# Probable DNA binding protein (PA3940) in Pseudomonas aeruginosa [Q9HX76]

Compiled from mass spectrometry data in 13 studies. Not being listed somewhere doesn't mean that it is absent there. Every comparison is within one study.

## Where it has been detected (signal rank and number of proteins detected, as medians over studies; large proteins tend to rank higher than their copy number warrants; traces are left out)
cultured cells (Pseudomonas aeruginosa with Pseudomonas phage WCHPA-P1): #73 of 3400 (1 study)
cultured cells: #110 of 2800 (9 studies, middle half 100 to 140)
intracellular in epithelial cells (Pseudomonas aeruginosa with Homo sapiens): #150 of 4200 (1 study)
cultured cells (Pseudomonas aeruginosa with Pseudomonas phage phiKZ): #230 of 3000 (2 studies, 140 to 330)

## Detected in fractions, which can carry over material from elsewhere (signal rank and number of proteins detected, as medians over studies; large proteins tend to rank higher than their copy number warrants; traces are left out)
cultured cells, extracellular vesicles: #53 of 1800 (1 study)
cultured cells, soluble fraction: #100 of 2200 (1 study)

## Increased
Pseudomonas aeruginosa PAO1 cells | 10 µM D3 vs DMSO | 2.7x (n=4)

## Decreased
Pseudomonas aeruginosa cultured in LB medium to early stationary phase | oxaborole-resistant mutant 11 vs wild type | 1.6x (n=4)